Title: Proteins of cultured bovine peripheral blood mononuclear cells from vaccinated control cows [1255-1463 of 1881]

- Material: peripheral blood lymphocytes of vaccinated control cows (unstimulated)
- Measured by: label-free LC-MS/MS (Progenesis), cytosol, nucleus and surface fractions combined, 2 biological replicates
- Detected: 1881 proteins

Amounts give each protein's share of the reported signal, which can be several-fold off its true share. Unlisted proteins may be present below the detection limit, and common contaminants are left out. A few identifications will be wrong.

{"gene": "PGAM5", "name": "HGNC Symbol", "abundance (ppm)": 31}
{"gene": "A6QR07_BOVIN", "name": "", "abundance (ppm)": 31}
{"gene": "Q3T0S7_BOVIN", "name": "", "abundance (ppm)": 31}
{"gene": "AL4A1_BOVIN", "name": "UniProtKB/Swiss-Prot", "abundance (ppm)": 31}
{"gene": "Q1LZC3_BOVIN", "name": "", "abundance (ppm)": 31}
{"gene": "PARK7", "name": "Parkinson disease protein 7 homolog", "abundance (ppm)": 31}
{"gene": "TOMM22", "name": "Mitochondrial import receptor subunit TOM22 homolog", "abundance (ppm)": 31}
{"gene": "TBL1XR1", "name": "HGNC Symbol", "abundance (ppm)": 31}
{"gene": "CHID1", "name": "Chitinase domain-containing protein 1", "abundance (ppm)": 31}
{"gene": "ADSS2", "name": "Adenylosuccinate synthetase isozyme 2", "abundance (ppm)": 31}
{"gene": "A6H744_BOVIN", "name": "", "abundance (ppm)": 31}
{"gene": "A0JBZ9_BOVIN", "name": "", "abundance (ppm)": 31}
{"gene": "Q3T0J4_BOVIN", "name": "", "abundance (ppm)": 31}
{"gene": "WDR12_BOVIN", "name": "UniProtKB/Swiss-Prot", "abundance (ppm)": 30}
{"gene": "MAN2A1", "name": "HGNC Symbol", "abundance (ppm)": 30}
{"gene": "A6H6Y1_BOVIN", "name": "", "abundance (ppm)": 30}
{"gene": "RBM14", "name": "EntrezGene", "abundance (ppm)": 30}
{"gene": "Q0V8L0_BOVIN", "name": "", "abundance (ppm)": 30}
{"gene": "CRNKL1", "name": "HGNC Symbol", "abundance (ppm)": 30}
{"gene": "Q6XZP8_BOVIN", "name": "", "abundance (ppm)": 30}
{"gene": "OPA1", "name": "HGNC Symbol", "abundance (ppm)": 30}
{"gene": "C4A", "name": "EntrezGene", "abundance (ppm)": 30}
{"gene": "SIN3A", "name": "HGNC Symbol", "abundance (ppm)": 29}
{"gene": "VAMP8", "name": "Vesicle-associated membrane protein 8", "abundance (ppm)": 29}
{"gene": "FAM129B", "name": "HGNC Symbol", "abundance (ppm)": 29}
{"gene": "Q3T156_BOVIN", "name": "", "abundance (ppm)": 29}
{"gene": "CASP6", "name": "EntrezGene", "abundance (ppm)": 29}
{"gene": "SPCS2", "name": "HGNC Symbol", "abundance (ppm)": 29}
{"gene": "VWF", "name": "HGNC Symbol", "abundance (ppm)": 29}
{"gene": "ARMC10", "name": "HGNC Symbol", "abundance (ppm)": 29}
{"gene": "PLIN2", "name": "EntrezGene", "abundance (ppm)": 29}
{"gene": "B0JYL6_BOVIN", "name": "", "abundance (ppm)": 29}
{"gene": "SC23A_BOVIN", "name": "UniProtKB/Swiss-Prot", "abundance (ppm)": 29}
{"gene": "Q2KIZ2_BOVIN", "name": "", "abundance (ppm)": 29}
{"gene": "QARS1", "name": "Glutamine--tRNA ligase", "abundance (ppm)": 29}
{"gene": "RRBP1", "name": "HGNC Symbol", "abundance (ppm)": 29}
{"gene": "LYPA1_BOVIN", "name": "UniProtKB/Swiss-Prot", "abundance (ppm)": 28}
{"gene": "PPIH_BOVIN", "name": "UniProtKB/Swiss-Prot", "abundance (ppm)": 28}
{"gene": "CD40", "name": "EntrezGene", "abundance (ppm)": 28}
{"gene": "ACADS", "name": "EntrezGene", "abundance (ppm)": 28}
{"gene": "Q3MHE6_BOVIN", "name": "", "abundance (ppm)": 28}
{"gene": "A6QLW3_BOVIN", "name": "", "abundance (ppm)": 28}
{"gene": "A6QPH2_BOVIN", "name": "", "abundance (ppm)": 28}
{"gene": "DBNL_BOVIN", "name": "UniProtKB/Swiss-Prot", "abundance (ppm)": 28}
{"gene": "F1MN74_BOVIN", "name": "", "abundance (ppm)": 28}
{"gene": "GNA13", "name": "HGNC Symbol", "abundance (ppm)": 28}
{"gene": "RBM3", "name": "HGNC Symbol", "abundance (ppm)": 27}
{"gene": "SEL1L", "name": "HGNC Symbol", "abundance (ppm)": 27}
{"gene": "BZW1", "name": "HGNC Symbol", "abundance (ppm)": 27}
{"gene": "NFATC2", "name": "HGNC Symbol", "abundance (ppm)": 27}
{"gene": "COPS3", "name": "COP9 signalosome complex subunit 3", "abundance (ppm)": 27}
{"gene": "Q17QI3_BOVIN", "name": "", "abundance (ppm)": 27}
{"gene": "CD3E_BOVIN", "name": "UniProtKB/Swiss-Prot", "abundance (ppm)": 27}
{"gene": "TNPO1", "name": "Transportin-1", "abundance (ppm)": 27}
{"gene": "SNRPD3", "name": "EntrezGene", "abundance (ppm)": 27}
{"gene": "A7Z085_BOVIN", "name": "", "abundance (ppm)": 27}
{"gene": "TNFSF8", "name": "EntrezGene", "abundance (ppm)": 26}
{"gene": "ENSBTAP00000028337", "name": "", "abundance (ppm)": 26}
{"gene": "A6QLZ0_BOVIN", "name": "", "abundance (ppm)": 26}
{"gene": "PYCARD", "name": "EntrezGene", "abundance (ppm)": 26}
{"gene": "F11R", "name": "Junctional adhesion molecule A", "abundance (ppm)": 26}
{"gene": "TMEM87B", "name": "HGNC Symbol", "abundance (ppm)": 26}
{"gene": "A5PKH8_BOVIN", "name": "", "abundance (ppm)": 26}
{"gene": "PSMB9", "name": "Proteasome subunit beta type-9", "abundance (ppm)": 26}
{"gene": "Q3T119_BOVIN", "name": "", "abundance (ppm)": 26}
{"gene": "Q17QH1_BOVIN", "name": "", "abundance (ppm)": 26}
{"gene": "Q0VCH9_BOVIN", "name": "", "abundance (ppm)": 26}
{"gene": "E1BIN9_BOVIN", "name": "", "abundance (ppm)": 26}
{"gene": "PPM1A_BOVIN", "name": "UniProtKB/Swiss-Prot", "abundance (ppm)": 26}
{"gene": "ENSBTAP00000019081", "name": "", "abundance (ppm)": 26}
{"gene": "OSGEP", "name": "tRNA N6-adenosine threonylcarbamoyltransferase", "abundance (ppm)": 26}
{"gene": "ENSBTAP00000003434", "name": "", "abundance (ppm)": 25}
{"gene": "IVD_BOVIN", "name": "UniProtKB/Swiss-Prot", "abundance (ppm)": 25}
{"gene": "Q2KIQ7_BOVIN", "name": "", "abundance (ppm)": 25}
{"gene": "ENSBTAP00000025891", "name": "", "abundance (ppm)": 25}
{"gene": "PRPF31", "name": "HGNC Symbol", "abundance (ppm)": 25}
{"gene": "Q0VD16_BOVIN", "name": "", "abundance (ppm)": 25}
{"gene": "MAPRE1", "name": "EntrezGene", "abundance (ppm)": 25}
{"gene": "LYS", "name": "Lysozyme C, non-stomach isozyme", "abundance (ppm)": 25}
{"gene": "Q0P5M6_BOVIN", "name": "", "abundance (ppm)": 25}
{"gene": "GALNT7", "name": "HGNC Symbol", "abundance (ppm)": 25}
{"gene": "BCLAF1", "name": "EntrezGene", "abundance (ppm)": 25}
{"gene": "LRCH4", "name": "EntrezGene", "abundance (ppm)": 25}
{"gene": "SRP72", "name": "HGNC Symbol", "abundance (ppm)": 25}
{"gene": "Q45VK8_BOVIN", "name": "", "abundance (ppm)": 25}
{"gene": "F1N7X3_BOVIN", "name": "", "abundance (ppm)": 25}
{"gene": "STAG2", "name": "HGNC Symbol", "abundance (ppm)": 25}
{"gene": "F2Z4J5_BOVIN", "name": "", "abundance (ppm)": 25}
{"gene": "STT3A_BOVIN", "name": "UniProtKB/Swiss-Prot", "abundance (ppm)": 24}
{"gene": "AK2", "name": "Adenylate kinase 2, mitochondrial", "abundance (ppm)": 24}
{"gene": "ENSBTAP00000051276", "name": "", "abundance (ppm)": 24}
{"gene": "A3KN48_BOVIN", "name": "", "abundance (ppm)": 24}
{"gene": "A5PJ68_BOVIN", "name": "", "abundance (ppm)": 24}
{"gene": "PABPN1", "name": "Polyadenylate-binding protein 2", "abundance (ppm)": 24}
{"gene": "CPSF6", "name": "EntrezGene", "abundance (ppm)": 24}
{"gene": "A5PK34_BOVIN", "name": "", "abundance (ppm)": 24}
{"gene": "SPA31_BOVIN", "name": "UniProtKB/Swiss-Prot", "abundance (ppm)": 24}
{"gene": "A5D977_BOVIN", "name": "", "abundance (ppm)": 24}
{"gene": "A2VDM7_BOVIN", "name": "", "abundance (ppm)": 24}
{"gene": "A8KC77_BOVIN", "name": "", "abundance (ppm)": 23}
{"gene": "ADT3_BOVIN", "name": "UniProtKB/Swiss-Prot", "abundance (ppm)": 23}
{"gene": "ISG15", "name": "Ubiquitin-like protein ISG15", "abundance (ppm)": 23}
{"gene": "CENPV", "name": "HGNC Symbol", "abundance (ppm)": 23}
{"gene": "NUB1_BOVIN", "name": "UniProtKB/Swiss-Prot", "abundance (ppm)": 23}
{"gene": "PLCG1", "name": "EntrezGene", "abundance (ppm)": 23}
{"gene": "GALK1", "name": "EntrezGene", "abundance (ppm)": 23}
{"gene": "OSTF1", "name": "Osteoclast-stimulating factor 1", "abundance (ppm)": 23}
{"gene": "KAPCB_BOVIN", "name": "UniProtKB/Swiss-Prot", "abundance (ppm)": 23}
{"gene": "ILK", "name": "Scaffold protein ILK", "abundance (ppm)": 23}
{"gene": "A6H7H6_BOVIN", "name": "", "abundance (ppm)": 23}
{"gene": "F1MLK0_BOVIN", "name": "", "abundance (ppm)": 23}
{"gene": "CD151_BOVIN", "name": "UniProtKB/Swiss-Prot", "abundance (ppm)": 23}
{"gene": "NXF1_BOVIN", "name": "UniProtKB/Swiss-Prot", "abundance (ppm)": 23}
{"gene": "EFHD2/EFHD1", "name": "EF-hand domain-containing protein D2", "abundance (ppm)": 23}
{"gene": "PSA1_BOVIN", "name": "UniProtKB/Swiss-Prot", "abundance (ppm)": 23}
{"gene": "GNPI1_BOVIN", "name": "UniProtKB/Swiss-Prot", "abundance (ppm)": 23}
{"gene": "BUD31_BOVIN", "name": "UniProtKB/Swiss-Prot", "abundance (ppm)": 23}
{"gene": "CELF2", "name": "HGNC Symbol", "abundance (ppm)": 23}
{"gene": "Q17QL5_BOVIN", "name": "", "abundance (ppm)": 22}
{"gene": "PSMG2", "name": "Proteasome assembly chaperone 2", "abundance (ppm)": 22}
{"gene": "CYB5R1", "name": "NADH-cytochrome b5 reductase 1", "abundance (ppm)": 22}
{"gene": "AGPS", "name": "HGNC Symbol", "abundance (ppm)": 22}
{"gene": "F1MYE8_BOVIN", "name": "", "abundance (ppm)": 22}
{"gene": "ABR", "name": "Active breakpoint cluster region-related protein", "abundance (ppm)": 22}
{"gene": "ELOC_BOVIN", "name": "UniProtKB/Swiss-Prot", "abundance (ppm)": 22}
{"gene": "PPP1CC", "name": "Serine/threonine-protein phosphatase PP1-gamma catalytic subunit", "abundance (ppm)": 22}
{"gene": "A8E648_BOVIN", "name": "", "abundance (ppm)": 22}
{"gene": "ADK", "name": "EntrezGene", "abundance (ppm)": 22}
{"gene": "A7MAZ5_BOVIN", "name": "", "abundance (ppm)": 21}
{"gene": "ARRB2", "name": "HGNC Symbol", "abundance (ppm)": 21}
{"gene": "Q2KJ45_BOVIN", "name": "", "abundance (ppm)": 21}
{"gene": "PTPRJ", "name": "HGNC Symbol", "abundance (ppm)": 21}
{"gene": "ENSBTAP00000051181", "name": "", "abundance (ppm)": 21}
{"gene": "HSDL2_BOVIN", "name": "UniProtKB/Swiss-Prot", "abundance (ppm)": 21}
{"gene": "EIF3H_BOVIN", "name": "UniProtKB/Swiss-Prot", "abundance (ppm)": 21}
{"gene": "CLPP_BOVIN", "name": "UniProtKB/Swiss-Prot", "abundance (ppm)": 21}
{"gene": "B0JYK2_BOVIN", "name": "", "abundance (ppm)": 21}
{"gene": "CIRH1A", "name": "HGNC Symbol", "abundance (ppm)": 21}
{"gene": "FUBP1", "name": "EntrezGene", "abundance (ppm)": 21}
{"gene": "C19orf70", "name": "HGNC Symbol", "abundance (ppm)": 21}
{"gene": "LRP1", "name": "HGNC Symbol", "abundance (ppm)": 21}
{"gene": "CKAP5", "name": "HGNC Symbol", "abundance (ppm)": 21}
{"gene": "F1MS25_BOVIN", "name": "", "abundance (ppm)": 21}
{"gene": "VASP", "name": "Vasodilator-stimulated phosphoprotein", "abundance (ppm)": 21}
{"gene": "PTGR2", "name": "Prostaglandin reductase 2", "abundance (ppm)": 20}
{"gene": "DNAJC13", "name": "EntrezGene", "abundance (ppm)": 20}
{"gene": "AIMP2", "name": "Aminoacyl tRNA synthase complex-interacting multifunctional protein 2", "abundance (ppm)": 20}
{"gene": "PA1B3_BOVIN", "name": "UniProtKB/Swiss-Prot", "abundance (ppm)": 20}
{"gene": "B0JYP5_BOVIN", "name": "", "abundance (ppm)": 20}
{"gene": "PURA", "name": "HGNC Symbol", "abundance (ppm)": 20}
{"gene": "HIBCH", "name": "HGNC Symbol", "abundance (ppm)": 20}
{"gene": "ATP5PD", "name": "ATP synthase peripheral stalk subunit d, mitochondrial", "abundance (ppm)": 20}
{"gene": "GTF2B", "name": "EntrezGene", "abundance (ppm)": 20}
{"gene": "STRAP", "name": "Serine-threonine kinase receptor-associated protein", "abundance (ppm)": 20}
{"gene": "CPSF7", "name": "HGNC Symbol", "abundance (ppm)": 20}
{"gene": "Q3T0D2_BOVIN", "name": "", "abundance (ppm)": 20}
{"gene": "Q0VC98_BOVIN", "name": "", "abundance (ppm)": 20}
{"gene": "KRR1", "name": "KRR1 small subunit processome component homolog", "abundance (ppm)": 20}
{"gene": "PPIL1", "name": "Peptidyl-prolyl cis-trans isomerase-like 1", "abundance (ppm)": 20}
{"gene": "SRPRA", "name": "Signal recognition particle receptor subunit alpha", "abundance (ppm)": 20}
{"gene": "THOC6", "name": "EntrezGene", "abundance (ppm)": 20}
{"gene": "XPC", "name": "HGNC Symbol", "abundance (ppm)": 20}
{"gene": "A3KMW2_BOVIN", "name": "", "abundance (ppm)": 19}
{"gene": "RPS3A", "name": "Small ribosomal subunit protein eS1", "abundance (ppm)": 19}
{"gene": "K1C19_BOVIN", "name": "UniProtKB/Swiss-Prot", "abundance (ppm)": 19}
{"gene": "CFAP20", "name": "Cilia- and flagella-associated protein 20", "abundance (ppm)": 19}
{"gene": "AQR", "name": "HGNC Symbol", "abundance (ppm)": 19}
{"gene": "Q2KJH7_BOVIN", "name": "", "abundance (ppm)": 19}
{"gene": "KIAA0090", "name": "HGNC Symbol", "abundance (ppm)": 19}
{"gene": "HSD17B8", "name": "EntrezGene", "abundance (ppm)": 19}
{"gene": "ENSBTAP00000049191", "name": "", "abundance (ppm)": 19}
{"gene": "RANGAP1", "name": "EntrezGene", "abundance (ppm)": 19}
{"gene": "APOBR", "name": "HGNC Symbol", "abundance (ppm)": 19}
{"gene": "F1N7J2_BOVIN", "name": "", "abundance (ppm)": 19}
{"gene": "CDK1", "name": "Cyclin-dependent kinase 1", "abundance (ppm)": 19}
{"gene": "Q3ZC60_BOVIN", "name": "", "abundance (ppm)": 19}
{"gene": "ASNA_BOVIN", "name": "UniProtKB/Swiss-Prot", "abundance (ppm)": 19}
{"gene": "RAB35", "name": "EntrezGene", "abundance (ppm)": 19}
{"gene": "Q862H7_BOVIN", "name": "", "abundance (ppm)": 19}
{"gene": "F1N719_BOVIN", "name": "", "abundance (ppm)": 18}
{"gene": "GYS1_BOVIN", "name": "UniProtKB/Swiss-Prot", "abundance (ppm)": 18}
{"gene": "SATT_BOVIN", "name": "UniProtKB/Swiss-Prot", "abundance (ppm)": 18}
{"gene": "MORC3", "name": "HGNC Symbol", "abundance (ppm)": 18}
{"gene": "DPP4", "name": "EntrezGene", "abundance (ppm)": 18}
{"gene": "A6H6Z8_BOVIN", "name": "", "abundance (ppm)": 18}
{"gene": "DNMT1_BOVIN", "name": "UniProtKB/Swiss-Prot", "abundance (ppm)": 18}
{"gene": "MYO1C", "name": "Unconventional myosin-Ic", "abundance (ppm)": 18}
{"gene": "STAT5B", "name": "EntrezGene", "abundance (ppm)": 18}
{"gene": "VPS29_BOVIN", "name": "UniProtKB/Swiss-Prot", "abundance (ppm)": 18}
{"gene": "DNAJA1", "name": "DnaJ homolog subfamily A member 1", "abundance (ppm)": 18}
{"gene": "A6QNP1_BOVIN", "name": "", "abundance (ppm)": 18}
{"gene": "AP2A2_BOVIN", "name": "UniProtKB/Swiss-Prot", "abundance (ppm)": 18}
{"gene": "A6H709_BOVIN", "name": "", "abundance (ppm)": 18}
{"gene": "IMPA1_BOVIN", "name": "UniProtKB/Swiss-Prot", "abundance (ppm)": 18}
{"gene": "NCEH1", "name": "Neutral cholesterol ester hydrolase 1", "abundance (ppm)": 17}
{"gene": "CXorf38", "name": "HGNC Symbol", "abundance (ppm)": 17}
{"gene": "A4FUE3_BOVIN", "name": "", "abundance (ppm)": 17}
{"gene": "PRPSAP2", "name": "Phosphoribosyl pyrophosphate synthase-associated protein 2", "abundance (ppm)": 17}
{"gene": "C1JZ67_BOVIN", "name": "", "abundance (ppm)": 17}
{"gene": "Q3ZCI2_BOVIN", "name": "", "abundance (ppm)": 17}
{"gene": "ATG3", "name": "Ubiquitin-like-conjugating enzyme ATG3", "abundance (ppm)": 17}
{"gene": "GSTM1_BOVIN", "name": "UniProtKB/Swiss-Prot", "abundance (ppm)": 17}
{"gene": "A4IFQ5_BOVIN", "name": "", "abundance (ppm)": 17}
{"gene": "A6H7B7_BOVIN", "name": "", "abundance (ppm)": 17}
{"gene": "SF3B2", "name": "EntrezGene", "abundance (ppm)": 17}
{"gene": "Q9MZT0_BOVIN", "name": "", "abundance (ppm)": 17}
{"gene": "KIAA0368", "name": "HGNC Symbol", "abundance (ppm)": 17}
{"gene": "SERB_BOVIN", "name": "UniProtKB/Swiss-Prot", "abundance (ppm)": 17}
{"gene": "SRPK1", "name": "HGNC Symbol", "abundance (ppm)": 17}